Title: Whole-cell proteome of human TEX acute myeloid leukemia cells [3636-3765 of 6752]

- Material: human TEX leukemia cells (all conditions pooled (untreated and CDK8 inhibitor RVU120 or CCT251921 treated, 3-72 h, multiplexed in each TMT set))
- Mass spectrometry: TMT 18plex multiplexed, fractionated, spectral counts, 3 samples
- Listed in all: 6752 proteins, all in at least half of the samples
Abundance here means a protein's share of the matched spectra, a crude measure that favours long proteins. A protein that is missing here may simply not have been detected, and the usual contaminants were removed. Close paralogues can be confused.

{"rank": 3636, "symbol": "TFAP4", "protein_name": "Transcription factor AP-4", "amount (ppm)": 65}
{"rank": 3637, "symbol": "VPS53", "protein_name": "Vacuolar protein sorting-associated protein 53 homolog", "amount (ppm)": 65}
{"rank": 3638, "symbol": "WAC", "protein_name": "WW domain-containing adapter protein with coiled-coil", "amount (ppm)": 65}
{"rank": 3639, "symbol": "COMMD3", "protein_name": "COMM domain-containing protein 3", "amount (ppm)": 65}
{"rank": 3640, "symbol": "MRRF", "protein_name": "Ribosome-recycling factor, mitochondrial", "amount (ppm)": 65}
{"rank": 3641, "symbol": "ARL1", "protein_name": "ADP-ribosylation factor-like protein 1", "amount (ppm)": 65}
{"rank": 3642, "symbol": "GALK2", "protein_name": "N-acetylgalactosamine kinase", "amount (ppm)": 65}
{"rank": 3643, "symbol": "TOX3/TOX4/TOX2", "protein_name": "TOX high mobility group box family member 3", "amount (ppm)": 65}
{"rank": 3644, "symbol": "SMNDC1", "protein_name": "Survival of motor neuron-related-splicing factor 30", "amount (ppm)": 65}
{"rank": 3645, "symbol": "CTH", "protein_name": "Cystathionine gamma-lyase", "amount (ppm)": 65}
{"rank": 3646, "symbol": "HDAC6", "protein_name": "Protein deacetylase HDAC6", "amount (ppm)": 65}
{"rank": 3647, "symbol": "ENY2", "protein_name": "Transcription and mRNA export factor ENY2", "amount (ppm)": 65}
{"rank": 3648, "symbol": "UBE2V2", "protein_name": "Ubiquitin-conjugating enzyme E2 variant 2", "amount (ppm)": 65}
{"rank": 3649, "symbol": "TK1", "protein_name": "Thymidine kinase, cytosolic", "amount (ppm)": 65}
{"rank": 3650, "symbol": "MYLK", "protein_name": "Myosin light chain kinase, smooth muscle", "amount (ppm)": 65}
{"rank": 3651, "symbol": "ADO", "protein_name": "2-aminoethanethiol dioxygenase", "amount (ppm)": 65}
{"rank": 3652, "symbol": "TRMU", "protein_name": "Mitochondrial tRNA-specific 2-thiouridylase 1", "amount (ppm)": 65}
{"rank": 3653, "symbol": "EIF1B/EIF1", "protein_name": "Eukaryotic translation initiation factor 1b", "amount (ppm)": 65}
{"rank": 3654, "symbol": "NECAP2", "protein_name": "Adaptin ear-binding coat-associated protein 2", "amount (ppm)": 65}
{"rank": 3655, "symbol": "N4BP1", "protein_name": "NEDD4-binding protein 1", "amount (ppm)": 65}
{"rank": 3656, "symbol": "ZBTB40", "protein_name": "Zinc finger and BTB domain-containing protein 40", "amount (ppm)": 65}
{"rank": 3657, "symbol": "ATP5MJ", "protein_name": "ATP synthase F(0) complex subunit j, mitochondrial", "amount (ppm)": 65}
{"rank": 3658, "symbol": "UQCC1", "protein_name": "Ubiquinol-cytochrome c reductase complex assembly factor 1", "amount (ppm)": 65}
{"rank": 3659, "symbol": "GNAL/GNAS", "protein_name": "Guanine nucleotide-binding protein G(olf) subunit alpha", "amount (ppm)": 65}
{"rank": 3660, "symbol": "PI4KB", "protein_name": "Phosphatidylinositol 4-kinase beta", "amount (ppm)": 65}
{"rank": 3661, "symbol": "MACROD1", "protein_name": "ADP-ribose glycohydrolase MACROD1", "amount (ppm)": 65}
{"rank": 3662, "symbol": "ARGLU1", "protein_name": "Arginine and glutamate-rich protein 1", "amount (ppm)": 65}
{"rank": 3663, "symbol": "MBD2", "protein_name": "Methyl-CpG-binding domain protein 2", "amount (ppm)": 65}
{"rank": 3664, "symbol": "BROX", "protein_name": "BRO1 domain-containing protein BROX", "amount (ppm)": 65}
{"rank": 3665, "symbol": "TP53RK", "protein_name": "EKC/KEOPS complex subunit TP53RK", "amount (ppm)": 65}
{"rank": 3666, "symbol": "HPGDS", "protein_name": "Hematopoietic prostaglandin D synthase", "amount (ppm)": 65}
{"rank": 3667, "symbol": "RAB33A", "protein_name": "Ras-related protein Rab-33A", "amount (ppm)": 65}
{"rank": 3668, "symbol": "DAAM1", "protein_name": "Disheveled-associated activator of morphogenesis 1", "amount (ppm)": 65}
{"rank": 3669, "symbol": "DSCC1", "protein_name": "Sister chromatid cohesion protein DCC1", "amount (ppm)": 65}
{"rank": 3670, "symbol": "COA3", "protein_name": "Cytochrome c oxidase assembly factor 3 homolog, mitochondrial", "amount (ppm)": 65}
{"rank": 3671, "symbol": "GLIPR2", "protein_name": "Golgi-associated plant pathogenesis-related protein 1", "amount (ppm)": 65}
{"rank": 3672, "symbol": "MRPL16", "protein_name": "Large ribosomal subunit protein uL16m", "amount (ppm)": 65}
{"rank": 3673, "symbol": "HPS3", "protein_name": "BLOC-2 complex member HPS3", "amount (ppm)": 65}
{"rank": 3674, "symbol": "CYTL1", "protein_name": "Cytokine-like protein 1", "amount (ppm)": 65}
{"rank": 3675, "symbol": "PIP4K2B", "protein_name": "Phosphatidylinositol 5-phosphate 4-kinase type-2 beta", "amount (ppm)": 65}
{"rank": 3676, "symbol": "SMG7", "protein_name": "Nonsense-mediated mRNA decay factor SMG7", "amount (ppm)": 65}
{"rank": 3677, "symbol": "ZNF22/RBAK", "protein_name": "Zinc finger protein 22", "amount (ppm)": 65}
{"rank": 3678, "symbol": "LSM6", "protein_name": "U6 snRNA-associated Sm-like protein LSm6", "amount (ppm)": 65}
{"rank": 3679, "symbol": "PUS7L", "protein_name": "Pseudouridylate synthase PUS7L", "amount (ppm)": 65}
{"rank": 3680, "symbol": "PIN4", "protein_name": "Peptidyl-prolyl cis-trans isomerase NIMA-interacting 4", "amount (ppm)": 65}
{"rank": 3681, "symbol": "LTV1", "protein_name": "Protein LTV1 homolog", "amount (ppm)": 65}
{"rank": 3682, "symbol": "TDP2", "protein_name": "Tyrosyl-DNA phosphodiesterase 2", "amount (ppm)": 65}
{"rank": 3683, "symbol": "YTHDF1", "protein_name": "YTH domain-containing family protein 1", "amount (ppm)": 65}
{"rank": 3684, "symbol": "TRAPPC13", "protein_name": "Trafficking protein particle complex subunit 13", "amount (ppm)": 65}
{"rank": 3685, "symbol": "MBD1", "protein_name": "Methyl-CpG-binding domain protein 1", "amount (ppm)": 65}
{"rank": 3686, "symbol": "DNAJC5", "protein_name": "DnaJ homolog subfamily C member 5", "amount (ppm)": 65}
{"rank": 3687, "symbol": "QTRT2", "protein_name": "Queuine tRNA-ribosyltransferase accessory subunit 2", "amount (ppm)": 65}
{"rank": 3688, "symbol": "TMEM205", "protein_name": "Transmembrane protein 205", "amount (ppm)": 65}
{"rank": 3689, "symbol": "SHFL", "protein_name": "Shiftless antiviral inhibitor of ribosomal frameshifting protein", "amount (ppm)": 65}
{"rank": 3690, "symbol": "FNTB", "protein_name": "Protein farnesyltransferase subunit beta", "amount (ppm)": 65}
{"rank": 3691, "symbol": "SRBD1", "protein_name": "S1 RNA-binding domain-containing protein 1", "amount (ppm)": 65}
{"rank": 3692, "symbol": "WASF1", "protein_name": "Actin-binding protein WASF1", "amount (ppm)": 65}
{"rank": 3693, "symbol": "PTCD1", "protein_name": "Pentatricopeptide repeat-containing protein 1, mitochondrial", "amount (ppm)": 63}
{"rank": 3694, "symbol": "TRIM65", "protein_name": "E3 ubiquitin-protein ligase TRIM65", "amount (ppm)": 63}
{"rank": 3695, "symbol": "LSM8", "protein_name": "U6 snRNA-associated Sm-like protein LSm8", "amount (ppm)": 63}
{"rank": 3696, "symbol": "IMPDH1", "protein_name": "Inosine-5'-monophosphate dehydrogenase 1", "amount (ppm)": 63}
{"rank": 3697, "symbol": "PXN", "protein_name": "Paxillin", "amount (ppm)": 63}
{"rank": 3698, "symbol": "TENT2", "protein_name": "Poly(A) RNA polymerase GLD2", "amount (ppm)": 63}
{"rank": 3699, "symbol": "VWA5A", "protein_name": "von Willebrand factor A domain-containing protein 5A", "amount (ppm)": 63}
{"rank": 3700, "symbol": "NDUFB3", "protein_name": "NADH dehydrogenase [ubiquinone] 1 beta subcomplex subunit 3", "amount (ppm)": 63}
{"rank": 3701, "symbol": "IRF5", "protein_name": "Interferon regulatory factor 5", "amount (ppm)": 63}
{"rank": 3702, "symbol": "LIMA1", "protein_name": "LIM domain and actin-binding protein 1", "amount (ppm)": 63}
{"rank": 3703, "symbol": "MTM1", "protein_name": "Myotubularin", "amount (ppm)": 63}
{"rank": 3704, "symbol": "AP3S1", "protein_name": "AP-3 complex subunit sigma-1", "amount (ppm)": 63}
{"rank": 3705, "symbol": "RPEL1/RPE", "protein_name": "Ribulose-phosphate 3-epimerase-like protein 1", "amount (ppm)": 63}
{"rank": 3706, "symbol": "CD47", "protein_name": "Leukocyte surface antigen CD47", "amount (ppm)": 63}
{"rank": 3707, "symbol": "RCHY1", "protein_name": "RING finger and CHY zinc finger domain-containing protein 1", "amount (ppm)": 63}
{"rank": 3708, "symbol": "TARBP1", "protein_name": "tRNA (guanosine(18)-2'-O)-methyltransferase TARBP1", "amount (ppm)": 63}
{"rank": 3709, "symbol": "WDR83", "protein_name": "WD repeat domain-containing protein 83", "amount (ppm)": 63}
{"rank": 3710, "symbol": "KIF20A", "protein_name": "Kinesin-like protein KIF20A", "amount (ppm)": 63}
{"rank": 3711, "symbol": "COQ6", "protein_name": "Ubiquinone biosynthesis monooxygenase COQ6, mitochondrial", "amount (ppm)": 63}
{"rank": 3712, "symbol": "PTPRA", "protein_name": "Receptor-type tyrosine-protein phosphatase alpha", "amount (ppm)": 63}
{"rank": 3713, "symbol": "FBXO7", "protein_name": "F-box only protein 7", "amount (ppm)": 63}
{"rank": 3714, "symbol": "ICAM1", "protein_name": "Intercellular adhesion molecule 1", "amount (ppm)": 63}
{"rank": 3715, "symbol": "SNAPIN", "protein_name": "SNARE-associated protein Snapin", "amount (ppm)": 63}
{"rank": 3716, "symbol": "NDUFA3", "protein_name": "NADH dehydrogenase [ubiquinone] 1 alpha subcomplex subunit 3", "amount (ppm)": 63}
{"rank": 3717, "symbol": "ATP6V1G1", "protein_name": "V-type proton ATPase subunit G 1", "amount (ppm)": 63}
{"rank": 3718, "symbol": "CCDC9", "protein_name": "Coiled-coil domain-containing protein 9", "amount (ppm)": 63}
{"rank": 3719, "symbol": "SDR39U1", "protein_name": "Epimerase family protein SDR39U1", "amount (ppm)": 63}
{"rank": 3720, "symbol": "LAMTOR5", "protein_name": "Ragulator complex protein LAMTOR5", "amount (ppm)": 63}
{"rank": 3721, "symbol": "KRIT1", "protein_name": "Krev interaction trapped protein 1", "amount (ppm)": 63}
{"rank": 3722, "symbol": "CCDC97", "protein_name": "Coiled-coil domain-containing protein 97", "amount (ppm)": 63}
{"rank": 3723, "symbol": "KYNU", "protein_name": "Kynureninase", "amount (ppm)": 63}
{"rank": 3724, "symbol": "PATL1", "protein_name": "Protein PAT1 homolog 1", "amount (ppm)": 63}
{"rank": 3725, "symbol": "PDLIM2", "protein_name": "PDZ and LIM domain protein 2", "amount (ppm)": 63}
{"rank": 3726, "symbol": "ALG1L2/ALG1", "protein_name": "Putative glycosyltransferase ALG1L2", "amount (ppm)": 63}
{"rank": 3727, "symbol": "ARL2", "protein_name": "ADP-ribosylation factor-like protein 2", "amount (ppm)": 63}
{"rank": 3728, "symbol": "UBE2C", "protein_name": "Ubiquitin-conjugating enzyme E2 C", "amount (ppm)": 63}
{"rank": 3729, "symbol": "UFC1", "protein_name": "Ubiquitin-fold modifier-conjugating enzyme 1", "amount (ppm)": 63}
{"rank": 3730, "symbol": "KIAA1143", "protein_name": "Uncharacterized protein KIAA1143", "amount (ppm)": 63}
{"rank": 3731, "symbol": "IFITM1/IFITM3/IFITM2", "protein_name": "Interferon-induced transmembrane protein 1", "amount (ppm)": 63}
{"rank": 3732, "symbol": "STX5", "protein_name": "Syntaxin-5", "amount (ppm)": 63}
{"rank": 3733, "symbol": "EPC1", "protein_name": "Enhancer of polycomb homolog 1", "amount (ppm)": 63}
{"rank": 3734, "symbol": "ZNF705EP/ZNF500/ZNF705D/…", "protein_name": "Putative zinc finger protein 705EP", "amount (ppm)": 63}
{"rank": 3735, "symbol": "NCOA7", "protein_name": "Nuclear receptor coactivator 7", "amount (ppm)": 63}
{"rank": 3736, "symbol": "STRN3", "protein_name": "Striatin-3", "amount (ppm)": 63}
{"rank": 3737, "symbol": "CDK5RAP2", "protein_name": "CDK5 regulatory subunit-associated protein 2", "amount (ppm)": 63}
{"rank": 3738, "symbol": "SYF2", "protein_name": "Pre-mRNA-splicing factor SYF2", "amount (ppm)": 63}
{"rank": 3739, "symbol": "PEF1", "protein_name": "Peflin", "amount (ppm)": 63}
{"rank": 3740, "symbol": "COQ8B", "protein_name": "Atypical kinase COQ8B, mitochondrial", "amount (ppm)": 63}
{"rank": 3741, "symbol": "STX3", "protein_name": "Syntaxin-3", "amount (ppm)": 63}
{"rank": 3742, "symbol": "SMYD3", "protein_name": "Histone-lysine N-methyltransferase SMYD3", "amount (ppm)": 63}
{"rank": 3743, "symbol": "CASP2", "protein_name": "Caspase-2", "amount (ppm)": 63}
{"rank": 3744, "symbol": "LENG8", "protein_name": "Leukocyte receptor cluster member 8", "amount (ppm)": 63}
{"rank": 3745, "symbol": "RPS4Y1", "protein_name": "Small ribosomal subunit protein eS4, Y isoform 1", "amount (ppm)": 63}
{"rank": 3746, "symbol": "MED4", "protein_name": "Mediator of RNA polymerase II transcription subunit 4", "amount (ppm)": 63}
{"rank": 3747, "symbol": "REXO2", "protein_name": "Oligoribonuclease, mitochondrial", "amount (ppm)": 63}
{"rank": 3748, "symbol": "RBM33", "protein_name": "RNA-binding protein 33", "amount (ppm)": 63}
{"rank": 3749, "symbol": "SNRNP27", "protein_name": "U4/U6.U5 small nuclear ribonucleoprotein 27 kDa protein", "amount (ppm)": 63}
{"rank": 3750, "symbol": "PARG", "protein_name": "Poly(ADP-ribose) glycohydrolase", "amount (ppm)": 63}
{"rank": 3751, "symbol": "DPCD", "protein_name": "Protein DPCD", "amount (ppm)": 63}
{"rank": 3752, "symbol": "CTU1", "protein_name": "Cytoplasmic tRNA 2-thiolation protein 1", "amount (ppm)": 63}
{"rank": 3753, "symbol": "SMG5", "protein_name": "Nonsense-mediated mRNA decay factor SMG5", "amount (ppm)": 63}
{"rank": 3754, "symbol": "RMND1", "protein_name": "Required for meiotic nuclear division protein 1 homolog", "amount (ppm)": 63}
{"rank": 3755, "symbol": "SDCBP", "protein_name": "Syntenin-1", "amount (ppm)": 63}
{"rank": 3756, "symbol": "NQO2", "protein_name": "Ribosyldihydronicotinamide dehydrogenase [quinone]", "amount (ppm)": 63}
{"rank": 3757, "symbol": "SMN1", "protein_name": "Survival motor neuron protein", "amount (ppm)": 63}
{"rank": 3758, "symbol": "ISCU", "protein_name": "Iron-sulfur cluster assembly enzyme ISCU", "amount (ppm)": 63}
{"rank": 3759, "symbol": "ZNF512", "protein_name": "Zinc finger protein 512", "amount (ppm)": 63}
{"rank": 3760, "symbol": "PTEN", "protein_name": "Phosphatidylinositol 3,4,5-trisphosphate 3-phosphatase and dual-specificity protein phosphatase PTEN", "amount (ppm)": 63}
{"rank": 3761, "symbol": "DUSP23", "protein_name": "Dual specificity protein phosphatase 23", "amount (ppm)": 63}
{"rank": 3762, "symbol": "EHD2", "protein_name": "EH domain-containing protein 2", "amount (ppm)": 63}
{"rank": 3763, "symbol": "MRPL30", "protein_name": "Large ribosomal subunit protein uL30m", "amount (ppm)": 63}
{"rank": 3764, "symbol": "RB1CC1", "protein_name": "RB1-inducible coiled-coil protein 1", "amount (ppm)": 63}
{"rank": 3765, "symbol": "CDC123", "protein_name": "Translation initiation factor eIF2 assembly protein", "amount (ppm)": 63}